cobT (Nicotinate-nucleotide--dimethylbenzimidazole phosphoribosyltransferase), Clostridioides difficile

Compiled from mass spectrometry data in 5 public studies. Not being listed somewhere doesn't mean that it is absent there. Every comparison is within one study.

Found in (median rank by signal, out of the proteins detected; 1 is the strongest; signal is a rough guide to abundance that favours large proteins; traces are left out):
spores — rank 290 of 1100 (1 study)
cultured cells (Clostridioides difficile with Agathobacter rectalis) — rank 400 of 1700 (1 study)
cultured cells — rank 520 of 1600 (3 studies, 370 to 600)

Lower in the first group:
spores of Clostridioides difficile 630 vs vegetative cells of Clostridioides difficile 630 grown in culture | spores vs vegetative cells | 1.6-fold (n=3)